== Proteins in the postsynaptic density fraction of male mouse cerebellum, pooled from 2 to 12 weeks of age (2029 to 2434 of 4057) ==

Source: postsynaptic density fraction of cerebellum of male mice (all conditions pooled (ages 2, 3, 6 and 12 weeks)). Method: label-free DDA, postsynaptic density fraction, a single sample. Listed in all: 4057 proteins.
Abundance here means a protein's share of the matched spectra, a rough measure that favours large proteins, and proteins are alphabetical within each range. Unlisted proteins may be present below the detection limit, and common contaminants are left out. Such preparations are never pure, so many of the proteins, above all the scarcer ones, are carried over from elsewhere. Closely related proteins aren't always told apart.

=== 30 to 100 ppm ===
{"id": 1033647859, "description": "Chain A, Crystal Structure Of Mouse Syndesmos Protein"}
{"id": 1039729046, "description": "neurofascin isoform X23"}
{"id": 1039767264, "description": "PHD finger protein 24 isoform X2"}
{"id": 10442019, "description": "UFD2/D4COLE1E fusion protein"}
{"id": 10720280, "description": "Sorting nexin-3"}
{"id": 10946800, "description": "syntaxin-6"}
{"id": 109809743, "description": "golgin subfamily A member 7"}
{"id": 1103845, "description": "steroid dehydrogenase"}
{"id": 110625669, "description": "regulator of G-protein signaling 20 isoform 2"}
{"id": 110626163, "description": "CDP-diacylglycerol--glycerol-3-phosphate 3-phosphatidyltransferase, mitochondrial"}
{"id": 11140825, "description": "trafficking protein particle complex subunit 4"}
{"id": 111607496, "description": "tyrosine-protein kinase JAK1"}
{"id": 112292957, "description": ""}
{"id": 112292985, "description": ""}
{"id": 11342591, "description": "RanBP7/importin 7"}
{"id": 114158677, "description": "putative RNA-binding protein Luc7-like 1 isoform 2"}
{"id": 115298670, "description": "U5 small nuclear ribonucleoprotein 40 kDa protein"}
{"id": 115385968, "description": "transportin-1 isoform 1"}
{"id": 11596855, "description": "transferrin receptor protein 1"}
{"id": 11612657, "description": "FXYD domain-containing ion transport regulator 6 precursor"}
{"id": 11762010, "description": "cystatin C precursor"}
{"id": 117647275, "description": "solute carrier family 25 member 33"}
{"id": 118200820, "description": "NADH dehydrogenase subunit 5 (mitochondrion)"}
{"id": 119433657, "description": "histone H2A type 2-B"}
{"id": 1197836, "description": ""}
{"id": 1199931, "description": "pre-acrosome localization protein"}
{"id": 12025542, "description": ""}
{"id": 1213029, "description": "testican"}
{"id": 124028523, "description": "myotubularin-related protein 10"}
{"id": 124107596, "description": "5'-AMP-activated protein kinase subunit gamma-1"}
{"id": 124297185, "description": "Mib1 protein"}
{"id": 124486650, "description": "SLIT-ROBO Rho GTPase-activating protein 1 isoform 1"}
{"id": 124486939, "description": "leucine-rich repeat and calponin homology domain-containing protein 3 isoform 1 precursor"}
{"id": 124487029, "description": "protocadherin-9 isoform a precursor"}
{"id": 124487283, "description": "regulator of nonsense transcripts 2"}
{"id": 124517678, "description": "tyrosine-protein phosphatase non-receptor type 23"}
{"id": 124517689, "description": "neural cell adhesion molecule 1 isoform 1 precursor"}
{"id": 125347396, "description": "SWI/SNF-related matrix-associated actin-dependent regulator of chromatin subfamily D member 1"}
{"id": 1256410, "description": "11-zinc-finger transcription factor"}
{"id": 126090572, "description": "WASH complex subunit 7"}
{"id": 126517505, "description": "E3 ubiquitin-protein ligase KCMF1"}
{"id": 126522466, "description": "6430704M03Rik protein, partial"}
{"id": 12659086, "description": "CGI-74-like SR-rich protein"}
{"id": 126632011, "description": "Protein tyrosine phosphatase, receptor type, N polypeptide 2"}
{"id": 12667794, "description": "reticulon-4 receptor precursor"}
{"id": 127800219, "description": "Solute carrier family 14 (urea transporter), member 1"}
{"id": 12805339, "description": "Abhd12 protein, partial"}
{"id": 12832758, "description": "unnamed protein product"}
{"id": 12832971, "description": "unnamed protein product"}
{"id": 12833012, "description": "unnamed protein product"}
{"id": 12833165, "description": "unnamed protein product"}
{"id": 12833378, "description": "unnamed protein product"}
{"id": 12834195, "description": "unnamed protein product"}
{"id": 12836469, "description": "unnamed protein product"}
{"id": 12841560, "description": "unnamed protein product"}
{"id": 12842244, "description": "unnamed protein product"}
{"id": 12842346, "description": "unnamed protein product"}
{"id": 12844196, "description": "unnamed protein product"}
{"id": 12845562, "description": "unnamed protein product"}
{"id": 12852305, "description": "unnamed protein product"}
{"id": 12857778, "description": "unnamed protein product"}
{"id": 12858683, "description": "unnamed protein product"}
{"id": 12963569, "description": "protein phosphatase 1 regulatory subunit 7"}
{"id": 13124606, "description": "Vesicle transport through interaction with t-SNAREs homolog 1B"}
{"id": 13277612, "description": "Anxa5 protein"}
{"id": 13384730, "description": "SAP domain-containing ribonucleoprotein"}
{"id": 13384854, "description": "28S ribosomal protein S17, mitochondrial precursor"}
{"id": 13385010, "description": "microsomal glutathione S-transferase 3"}
{"id": 13385196, "description": "ER membrane protein complex subunit 2"}
{"id": 13470090, "description": "ras-related protein Rab-3C"}
{"id": 13620887, "description": "mitochondrial ribosomal protein S6"}
{"id": 13879266, "description": "WW domain binding protein 11"}
{"id": 140969946, "description": "NADH dehydrogenase [ubiquinone] flavoprotein 3, mitochondrial isoform 2"}
{"id": 14149147, "description": "male enhanced antigen 2/golgi autoantigen, golgin subfamily a, 3"}
{"id": 14276152, "description": ""}
{"id": 14290512, "description": "SEC22 vesicle trafficking protein homolog B (S. cerevisiae)"}
{"id": 14318640, "description": "Carbonyl reductase 4"}
{"id": 145587090, "description": "cadherin-18 precursor"}
{"id": 147903609, "description": "complement C1q tumor necrosis factor-related protein 4 precursor"}
{"id": 147904547, "description": "charged multivesicular body protein 6"}
{"id": 148229140, "description": "brefeldin A-inhibited guanine nucleotide-exchange protein 2"}
{"id": 148277640, "description": "syntenin-1 isoform 1"}
{"id": 148596934, "description": "G-rich sequence factor 1 isoform 1"}
{"id": 148665174, "description": "chloride channel 2, partial"}
{"id": 148666850, "description": "plexin A1"}
{"id": 148667829, "description": "LanC (bacterial lantibiotic synthetase component C)-like 1, isoform CRA_b, partial"}
{"id": 148670716, "description": "exonuclease 3''-5'' domain-like 2, isoform CRA_a"}
{"id": 148670919, "description": "transmembrane emp24-like trafficking protein 10 (yeast), partial"}
{"id": 148671923, "description": "ATPase, H+ transporting, lysosomal V0 subunit A1, isoform CRA_g"}
{"id": 148672076, "description": "mCG17605, isoform CRA_b, partial"}
{"id": 148672557, "description": "mCG20388, isoform CRA_a, partial"}
{"id": 148673379, "description": "ankyrin repeat domain 17, isoform CRA_c, partial"}
{"id": 148674178, "description": "gamma-glutamyltransferase-like 3, isoform CRA_a, partial"}
{"id": 148675412, "description": "YTH domain family 1, isoform CRA_a"}
{"id": 148675551, "description": "guanine nucleotide binding protein-like 3 (nucleolar)-like, partial"}
{"id": 148676879, "description": "sperm associated antigen 1, isoform CRA_b, partial"}
{"id": 148677749, "description": "neural precursor cell expressed, developmentally down-regulated gene 4-like, isoform CRA_c"}
{"id": 148679011, "description": "growth arrest and DNA-damage-inducible, gamma interacting protein 1"}
{"id": 148679516, "description": "Vac14 homolog (S. cerevisiae), isoform CRA_b, partial"}
{"id": 148679648, "description": "malonyl-CoA decarboxylase"}
{"id": 148680533, "description": "eukaryotic translation initiation factor 5A, isoform CRA_d, partial"}
{"id": 148682229, "description": "PDZ domain containing 11, isoform CRA_c, partial"}
{"id": 148682288, "description": "mCG115438, isoform CRA_a"}
{"id": 148683476, "description": "fibrinogen, alpha polypeptide, isoform CRA_a"}
{"id": 148686343, "description": "MAS-related GPR, member F, isoform CRA_a, partial"}
{"id": 148686560, "description": "neurolysin (metallopeptidase M3 family), partial"}
{"id": 148686947, "description": "ribosomal protein S6 kinase, polypeptide 5, isoform CRA_a, partial"}
{"id": 148687074, "description": "mCG122828, isoform CRA_b, partial"}
{"id": 148690448, "description": "mCG17645, isoform CRA_a"}
{"id": 148691604, "description": "mitochondrial ribosomal protein S10, isoform CRA_a"}
{"id": 148691633, "description": "fibroblast growth factor receptor substrate 3, partial"}
{"id": 148693689, "description": "sodium channel, voltage-gated, type II, beta"}
{"id": 148693956, "description": "secretory carrier membrane protein 5, isoform CRA_a, partial"}
{"id": 148694162, "description": "casein kinase 1, gamma 1, partial"}
{"id": 148694636, "description": "X-linked myotubular myopathy gene 1, isoform CRA_a, partial"}
{"id": 148696043, "description": "vacuolar protein sorting 39 (yeast), isoform CRA_b, partial"}
{"id": 148696217, "description": "ubiquitin specific peptidase 8, isoform CRA_b, partial"}
{"id": 148696246, "description": "Kv channel interacting protein 3, calsenilin, isoform CRA_b, partial"}
{"id": 148696327, "description": "protein tyrosine phosphatase, receptor type, A, isoform CRA_c, partial"}
{"id": 148698084, "description": "SH3 domain binding glutamic acid-rich protein-like 3, isoform CRA_a"}
{"id": 148701955, "description": "coiled-coil domain containing 22, isoform CRA_b, partial"}
{"id": 148701969, "description": "coiled-coil domain containing 120, partial"}
{"id": 148702637, "description": "ubiquitin-conjugating enzyme E2O, partial"}
{"id": 148703339, "description": ""}
{"id": 148703716, "description": "dynein light chain Tctex-type 3, isoform CRA_b"}
{"id": 148704518, "description": ""}
{"id": 148705834, "description": "transmembrane protein 33, isoform CRA_e, partial"}
{"id": 148706281, "description": "solute carrier family 25 (mitochondrial carrier"}
{"id": 148707495, "description": "laminin, gamma 1, isoform CRA_b, partial"}
{"id": 148707867, "description": "erythrocyte protein band 4.1-like 5, isoform CRA_b, partial"}
{"id": 148710031, "description": "nucleolar and coiled-body phosphoprotein 1, isoform CRA_a"}
{"id": 148747410, "description": "coatomer subunit delta"}
{"id": 14916467, "description": "72 kDa inositol polyphosphate 5-phosphatase isoform a"}
{"id": 15029730, "description": "Me1 protein"}
{"id": 15214774, "description": "Tubulin, gamma complex associated protein 2"}
{"id": 153945840, "description": "phosphorylase b kinase regulatory subunit alpha, skeletal muscle isoform isoform 1"}
{"id": 154146249, "description": "regulatory-associated protein of mTOR isoform 1"}
{"id": 15489364, "description": "Small nuclear ribonucleoprotein polypeptide A'"}
{"id": 15778440, "description": "zinedin"}
{"id": 157951596, "description": "carbonic anhydrase 2"}
{"id": 157951598, "description": "calpain-2 catalytic subunit"}
{"id": 158430372, "description": "Chain A, Crystal Structure Of An Ehd Atpase Involved In Membrane Remodelling"}
{"id": 159032014, "description": "PERQ amino acid-rich with GYF domain-containing protein 2 isoform a"}
{"id": 161353502, "description": "serpin H1 precursor"}
{"id": 161484650, "description": "ralBP1-associated Eps domain-containing protein 1 isoform 1"}
{"id": 162329549, "description": "protein SCO2 homolog, mitochondrial"}
{"id": 16307455, "description": "Arpc1b protein"}
{"id": 163644329, "description": "apolipoprotein E precursor"}
{"id": 16418475, "description": "oligophrenin-1 isoform a"}
{"id": 164419751, "description": "glutamate receptor 4 isoform 1 precursor"}
{"id": 165377065, "description": "UMP-CMP kinase"}
{"id": 16716349, "description": "nuclear pore glycoprotein p62"}
{"id": 16716447, "description": "39S ribosomal protein L27, mitochondrial"}
{"id": 170295818, "description": "tyrosine-protein kinase BAZ1B"}
{"id": 170295844, "description": "DNA repair protein XRCC1"}
{"id": 17046471, "description": "transferrin"}
{"id": 171543883, "description": "nidogen-1 precursor"}
{"id": 17505218, "description": "growth hormone-inducible transmembrane protein"}
{"id": 17505220, "description": "28S ribosomal protein S21, mitochondrial"}
{"id": 17978260, "description": "beta-1,3-galactosyltransferase 6"}
{"id": 18204091, "description": "Methylcrotonoyl-Coenzyme A carboxylase 1 (alpha)"}
{"id": 187663993, "description": "Trafficking protein particle complex subunit 10"}
{"id": 187956399, "description": "Golgb1 protein"}
{"id": 188219518, "description": "dynactin subunit 5"}
{"id": 188219544, "description": "vesicular glutamate transporter 2"}
{"id": 1912314, "description": "orphan G-protein-coupled receptor"}
{"id": 19223941, "description": "mitotic phosphoprotein 44"}
{"id": 19344056, "description": "BC003940 protein, partial"}
{"id": 19526463, "description": "endoplasmic reticulum resident protein 29 precursor"}
{"id": 19527144, "description": "mitochondrial intermembrane space import and assembly protein 40"}
{"id": 197927164, "description": "leucine-rich repeat transmembrane neuronal protein 4 isoform 3 precursor"}
{"id": 20810389, "description": "Coiled coil domain containing 28B"}
{"id": 21311939, "description": "cap-specific mRNA (nucleoside-2'-O-)-methyltransferase 1"}
{"id": 21312676, "description": "armadillo repeat-containing protein 1"}
{"id": 21313024, "description": "mitochondrial thiamine pyrophosphate carrier isoform 1"}
{"id": 21313144, "description": "obg-like ATPase 1 isoform a"}
{"id": 21361250, "description": "renin receptor precursor"}
{"id": 21450331, "description": "seizure 6-like protein 2 isoform 1 precursor"}
{"id": 21624342, "description": "ceramide kinases"}
{"id": 2204230, "description": "nuclear protein SA-1"}
{"id": 22122481, "description": "cerebral cavernous malformations protein 2 homolog isoform 1"}
{"id": 22122515, "description": "activator of 90 kDa heat shock protein ATPase homolog 1"}
{"id": 22122569, "description": "dimethyladenosine transferase 1, mitochondrial"}
{"id": 22122641, "description": "niban-like protein 1"}
{"id": 22203763, "description": "carboxypeptidase E preproprotein"}
{"id": 222418589, "description": "NACHT and WD repeat domain-containing protein 2"}
{"id": 226342964, "description": "CSC1-like protein 2"}
{"id": 226371690, "description": "dnaJ homolog subfamily B member 14"}
{"id": 226442901, "description": "la-related protein 1"}
{"id": 229301, "description": "hemoglobin beta"}
{"id": 237820699, "description": "adenylyltransferase and sulfurtransferase MOCS3"}
{"id": 238231384, "description": "proteasome subunit beta type-6 precursor"}
{"id": 23956078, "description": "ATP-binding cassette sub-family F member 2 isoform 1"}
{"id": 23956110, "description": "U2 small nuclear ribonucleoprotein B''"}
{"id": 23956176, "description": "protein SGT1 homolog"}
{"id": 239582737, "description": "kinesin-like protein KIF26B"}
{"id": 239985608, "description": "DNA polymerase subunit gamma-2, mitochondrial"}
{"id": 242332593, "description": "ragulator complex protein LAMTOR1"}
{"id": 244790106, "description": "spastin isoform 1"}
{"id": 25188204, "description": "polyribonucleotide nucleotidyltransferase 1, mitochondrial precursor"}
{"id": 254281222, "description": "serine protease HTRA2, mitochondrial"}
{"id": 254281331, "description": "neutral amino acid transporter A"}
{"id": 254587996, "description": "acidic leucine-rich nuclear phosphoprotein 32 family member E isoform 1"}
{"id": 254675339, "description": "peripherin isoform 3"}
{"id": 254911014, "description": "protein phosphatase 1 regulatory subunit 21"}
{"id": 254939654, "description": "putative ATP-dependent RNA helicase DHX57 isoform 1"}
{"id": 255003823, "description": "peptide deformylase, mitochondrial"}
{"id": 26006269, "description": "mKIAA1329 protein"}
{"id": 260436918, "description": "general transcription factor 3C polypeptide 4 isoform 1"}
{"id": 260763997, "description": "armadillo repeat-containing protein 8 isoform 1"}
{"id": 261878588, "description": "WD repeat-containing protein 13 isoform 1"}
{"id": 262050556, "description": "FUN14 domain-containing protein 2"}
{"id": 262072980, "description": "uncharacterized protein C19orf48 homolog"}
{"id": 2623894, "description": "Del1 major splice variant"}
{"id": 26333029, "description": "unnamed protein product"}
{"id": 26336034, "description": "unnamed protein product"}
{"id": 26337455, "description": "unnamed protein product"}
{"id": 26339314, "description": "unnamed protein product"}
{"id": 26345420, "description": "unnamed protein product"}
{"id": 26348757, "description": "unnamed protein product"}
{"id": 26350029, "description": "unnamed protein product"}
{"id": 26351407, "description": "unnamed protein product"}
{"id": 26352960, "description": "unnamed protein product"}
{"id": 26354779, "description": "unnamed protein product"}
{"id": 269784644, "description": "DBIRD complex subunit ZNF326"}
{"id": 27370360, "description": "sodium- and chloride-dependent GABA transporter 3"}
{"id": 27502351, "description": "zinc finger C2HC domain-containing protein 1A"}
{"id": 27734156, "description": "DCN1-like protein 3"}
{"id": 27754056, "description": "tubulin beta-6 chain"}
{"id": 27777697, "description": "paralemmin-2"}
{"id": 28201958, "description": "rho-related GTP-binding protein RhoF precursor"}
{"id": 2852697, "description": "A kinase anchor protein"}
{"id": 28804747, "description": "Shank2"}
{"id": 28893201, "description": "T-complex protein 11-like protein 1"}
{"id": 29294760, "description": "Rps6ka1 protein, partial"}
{"id": 295424137, "description": "COP9 signalosome complex subunit 1 isoform 1"}
{"id": 295789068, "description": "neuronal membrane glycoprotein M6-b isoform 1"}
{"id": 29747890, "description": "Atp6v0c protein, partial"}
{"id": 29789351, "description": "nuclear pore complex protein Nup107"}
{"id": 30794432, "description": "charged multivesicular body protein 2b"}
{"id": 30841008, "description": "ras-related protein Rab-18 isoform 2 precursor"}
{"id": 309202, "description": "mouse preprocathepsin B"}
{"id": 31543799, "description": "synaptotagmin-9"}
{"id": 31559970, "description": "transmembrane protein 214"}
{"id": 31560110, "description": "nucleolar GTP-binding protein 1"}
{"id": 33239431, "description": "protein RCC2"}
{"id": 333108269, "description": "putative protein shisa-8 precursor"}
{"id": 33468885, "description": "calcyclin-binding protein"}
{"id": 33585846, "description": "Propionyl Coenzyme A carboxylase, beta polypeptide"}
{"id": 33859640, "description": "transaldolase"}
{"id": 33859650, "description": "extended synaptotagmin-1"}
{"id": 34147224, "description": "fibronectin type III and SPRY domain-containing protein 1"}
{"id": 34785384, "description": "Ogdh protein"}
{"id": 356995848, "description": "claudin domain-containing protein 1 isoform 2"}
{"id": 358439483, "description": "MICOS complex subunit Mic60 isoform 2"}
{"id": 37359852, "description": "mKIAA0229 protein"}
{"id": 37360394, "description": "mKIAA1458 protein"}
{"id": 37574113, "description": "active breakpoint cluster region-related protein isoform 1"}
{"id": 378792310, "description": "Chain H, Mouse Constitutive 20s Proteasome In Complex With Pr-957"}
{"id": 38348566, "description": "H1 histone family, member X"}
{"id": 40254350, "description": "macoilin"}
{"id": 40287880, "description": "death inducer-obliterator-3"}
{"id": 418203916, "description": "tropomyosin alpha-3 chain isoform Tpm3.5cy"}
{"id": 45597447, "description": "superoxide dismutase"}
{"id": 460838688, "description": "chromodomain-helicase-DNA-binding protein 7"}
{"id": 49169845, "description": "nipped-B-like protein isoform a"}
{"id": 50417, "description": "unnamed protein product"}
{"id": 50510703, "description": "mKIAA0911 protein"}
{"id": 50510921, "description": "mKIAA1415 protein"}
{"id": 5107168, "description": "small zinc finger-like protein"}
{"id": 51092283, "description": "protocadherin alpha-C2 precursor"}
{"id": 511094010, "description": "magnesium transporter MRS2 homolog, mitochondrial precursor"}
{"id": 51328345, "description": "Slc4a3 protein"}
{"id": 52788284, "description": "Guanine nucleotide-binding protein G(I)/G(S)/G(O) subunit gamma-7"}
{"id": 54261813, "description": "presenilins-associated rhomboid-like protein, mitochondrial precursor"}
{"id": 55741460, "description": "protein DJ-1"}
{"id": 56090141, "description": "reticulon-1 isoform C"}
{"id": 568906264, "description": "zinc transporter ZIP10 isoform X1"}
{"id": 568907032, "description": "raftlin-2 isoform X1"}
{"id": 568908785, "description": "protein SMG7 isoform X1"}
{"id": 568912322, "description": "FERM domain-containing protein 4A isoform X1"}
{"id": 568912960, "description": "formin-binding protein 1 isoform X8"}
{"id": 568913204, "description": "spectrin alpha chain, non-erythrocytic 1 isoform X2"}
{"id": 568916185, "description": "semaphorin-6D isoform X1"}
{"id": 568920223, "description": "protein LSM14 homolog B isoform X1"}
{"id": 568920870, "description": "uncharacterized protein KIAA1109 isoform X1"}
{"id": 568924220, "description": "ubiquitin-associated protein 2-like isoform X1"}
{"id": 568927077, "description": "dnaJ homolog subfamily B member 5 isoform X1"}
{"id": 568930436, "description": "rap1 GTPase-activating protein 1 isoform X2"}
{"id": 568930467, "description": "agrin isoform X1"}
{"id": 568930634, "description": "basement membrane-specific heparan sulfate proteoglycan core protein isoform X1"}
{"id": 568930759, "description": "protein-arginine deiminase type-2 isoform X1"}
{"id": 568932200, "description": "AT-rich interactive domain-containing protein 1A isoform X1"}
{"id": 568934255, "description": "serine/threonine-protein phosphatase 2A 55 kDa regulatory subunit B gamma isoform isoform X1"}
{"id": 568934520, "description": "actin filament-associated protein 1 isoform X1"}
{"id": 568936047, "description": "general vesicular transport factor p115 isoform X1"}
{"id": 568936214, "description": "WD repeat and FYVE domain-containing protein 3 isoform X1"}
{"id": 568937954, "description": "protein CASP isoform X2"}
{"id": 568940157, "description": "metabotropic glutamate receptor 7 isoform X1"}
{"id": 568940748, "description": "membrane-associated guanylate kinase, WW and PDZ domain-containing protein 1 isoform X1"}
{"id": 568941006, "description": "zinc finger protein 638 isoform X3"}
{"id": 568941242, "description": "solute carrier family 2, facilitated glucose transporter member 3 isoform X1"}
{"id": 568941829, "description": "glutamate receptor-interacting protein 2 isoform X3"}
{"id": 568947203, "description": "aggrecan core protein isoform X1"}
{"id": 568947369, "description": "potassium voltage-gated channel subfamily C member 1 isoform X1"}
{"id": 568950826, "description": "myotubularin-related protein 13 isoform X4"}
{"id": 568952732, "description": "SH3 and multiple ankyrin repeat domains protein 2 isoform X12"}
{"id": 568953134, "description": "guanine nucleotide exchange factor DBS isoform X1"}
{"id": 568953324, "description": "gamma-tubulin complex component 3 isoform X1"}
{"id": 568955243, "description": "unconventional myosin-IXb isoform X1"}
{"id": 568955841, "description": "phosphorylase b kinase regulatory subunit beta isoform X1"}
{"id": 568958729, "description": "amyloid-like protein 2 isoform X1"}
{"id": 568958761, "description": "hsp90 co-chaperone Cdc37 isoform X1"}
{"id": 568958990, "description": "platelet-activating factor acetylhydrolase IB subunit beta isoform X1"}
{"id": 568959424, "description": "noelin-2 isoform X1"}
{"id": 568959967, "description": "kin of IRRE-like protein 3 isoform X1"}
{"id": 568965077, "description": "ensconsin isoform X1"}
{"id": 568967679, "description": "paladin isoform X1"}
{"id": 568968121, "description": "poly(rC)-binding protein 3 isoform X1"}
{"id": 568972895, "description": "large neutral amino acids transporter small subunit 4 isoform X1"}
{"id": 568979504, "description": "apoptosis-stimulating of p53 protein 1 isoform X1"}
{"id": 568980132, "description": "ral GTPase-activating protein subunit alpha-1 isoform X1"}
{"id": 568982110, "description": "E3 ubiquitin-protein ligase HECW1 isoform X1"}
{"id": 568988757, "description": "importin-5 isoform X1"}
{"id": 568992042, "description": "nuclear receptor-binding protein 2 isoform X1"}
{"id": 568992467, "description": "protein kinase C and casein kinase substrate in neurons protein 2 isoform X1"}
{"id": 568993605, "description": "trafficking protein particle complex subunit 9 isoform X1"}
{"id": 568998280, "description": "39S ribosomal protein L18, mitochondrial isoform X1"}
{"id": 569000121, "description": "mitogen-activated protein kinase kinase kinase kinase 3 isoform X1"}
{"id": 569002122, "description": "echinoderm microtubule-associated protein-like 4 isoform X1"}
{"id": 569004659, "description": "protocadherin-1 isoform X1"}
{"id": 569005874, "description": "serine/threonine-protein phosphatase 6 regulatory subunit 3 isoform X1"}
{"id": 569007773, "description": "E3 ubiquitin-protein ligase MARCH5 isoform X1"}
{"id": 569007878, "description": "cartilage acidic protein 1 isoform X1"}
{"id": 569009527, "description": "plastin-3 isoform X1"}
{"id": 58037239, "description": "golgin subfamily A member 7B"}
{"id": 58037279, "description": "RNA pseudouridylate synthase domain-containing protein 4"}
{"id": 594140560, "description": "filamin-B isoform a"}
{"id": 594190944, "description": "ATP synthase subunit s-like protein isoform 1"}
{"id": 60359906, "description": "mFLJ00383 protein"}
{"id": 60359998, "description": "mKIAA4127 protein"}
{"id": 60360374, "description": "mKIAA1189 protein"}
{"id": 60360530, "description": "mKIAA4104 protein"}
{"id": 60593032, "description": "inositol 1,4,5-trisphosphate receptor type 2 isoform 1"}
{"id": 61680221, "description": "Chain A, Crystal Structure Of Mouse Latexin (Tissue Carboxypeptidase Inhibitor)"}
{"id": 62243815, "description": "SAFB-like transcription modulator isoform a"}
{"id": 62548848, "description": "translocon-associated protein alpha, muscle specific isoform"}
{"id": 657940858, "description": "chromatin target of PRMT1 protein isoform 1"}
{"id": 66570879, "description": "Ndufb4 protein, partial"}
{"id": 6678099, "description": "glia-derived nexin precursor"}
{"id": 6678133, "description": "signal recognition particle 14 kDa protein"}
{"id": 6678553, "description": "vesicle-associated membrane protein 3"}
{"id": 6678940, "description": "RNA-binding protein Musashi homolog 1"}
{"id": 6679245, "description": "retinal rod rhodopsin-sensitive cGMP 3',5'-cyclic phosphodiesterase subunit delta"}
{"id": 6679339, "description": "membrane-associated phosphatidylinositol transfer protein 1"}
{"id": 6679891, "description": "neutral alpha-glucosidase AB isoform 1"}
{"id": 6680618, "description": "medium-chain specific acyl-CoA dehydrogenase, mitochondrial precursor"}
{"id": 6680894, "description": "CD9 antigen"}
{"id": 6753036, "description": "aldehyde dehydrogenase, mitochondrial isoform 1 precursor"}
{"id": 6754160, "description": "HCLS1-associated protein X-1 isoform 1"}
{"id": 6754910, "description": "nuclear migration protein nudC"}
{"id": 6755202, "description": "proteasome subunit beta type-3"}
{"id": 6755364, "description": "activated RNA polymerase II transcriptional coactivator p15"}
{"id": 6755690, "description": "syntaxin-binding protein 3"}
{"id": 6756009, "description": "dynactin subunit 6 isoform 2"}
{"id": 67846113, "description": "U1 small nuclear ribonucleoprotein 70 kDa"}
{"id": 7305577, "description": "mitochondrial import inner membrane translocase subunit Tim8 A"}
{"id": 7305579, "description": "mitochondrial import inner membrane translocase subunit Tim8 B"}
{"id": 74138665, "description": "unnamed protein product"}
{"id": 74141008, "description": "unnamed protein product"}
{"id": 74148063, "description": "unnamed protein product"}
{"id": 74184778, "description": "unnamed protein product"}
{"id": 74198140, "description": "unnamed protein product"}
{"id": 74201606, "description": "unnamed protein product"}
{"id": 74205490, "description": "unnamed protein product"}
{"id": 74228729, "description": "unnamed protein product"}
{"id": 755494464, "description": "plasma membrane calcium-transporting ATPase 4 isoform X5"}
{"id": 755495397, "description": "astrotactin-1 isoform X1"}
{"id": 755500251, "description": "ubiquinol-cytochrome-c reductase complex assembly factor 1 isoform X1"}
{"id": 755502742, "description": "PEX5-related protein isoform X1"}
{"id": 755507811, "description": "ELAV-like protein 2 isoform X1"}
{"id": 755508139, "description": "adhesion G protein-coupled receptor B2 isoform X2"}
{"id": 755532674, "description": "connector enhancer of kinase suppressor of ras 3 isoform X1"}
{"id": 755533952, "description": "ankyrin-3 isoform X26"}
{"id": 755537403, "description": "huntingtin-associated protein 1 isoform X1"}
{"id": 755538152, "description": "centrobin isoform X1"}
{"id": 755551991, "description": "ADP-ribosylation factor GTPase-activating protein 3 isoform X1"}
{"id": 755553781, "description": "kalirin isoform X1"}
{"id": 755554970, "description": "cell adhesion molecule 2 isoform X1"}
{"id": 755560365, "description": "CUGBP Elav-like family member 4 isoform X1"}
{"id": 755565320, "description": "transcriptional regulator ATRX isoform X1"}
{"id": 756761804, "description": "hepatoma-derived growth factor-related protein 2 isoform 1"}
{"id": 7710086, "description": "ras-related protein Rab-10"}
{"id": 806776659, "description": "2-oxoisovalerate dehydrogenase subunit beta, mitochondrial isoform 1"}
{"id": 81878265, "description": "39S ribosomal protein L48, mitochondrial"}
{"id": 84095197, "description": "type 1 phosphatidylinositol 4,5-bisphosphate 4-phosphatase isoform 1"}
{"id": 893538708, "description": "VPS9 domain-containing protein 1 isoform 1"}
{"id": 9055166, "description": "activity-regulated cytoskeleton-associated protein"}
{"id": 9055242, "description": "dnaJ homolog subfamily B member 1 isoform 1"}
{"id": 9055370, "description": "eukaryotic translation initiation factor 3 subunit I"}
{"id": 922959903, "description": "tubulin alpha-4A chain isoform 2"}
{"id": 922959942, "description": "myotubularin-related protein 1 isoform D"}
{"id": 952977828, "description": "fibrinogen gamma chain isoform 2 precursor"}
{"id": 9625023, "description": "MAGUK p55 subfamily member 5"}
{"id": 9789995, "description": "stathmin"}
{"id": 9790225, "description": "calcineurin B homologous protein 1"}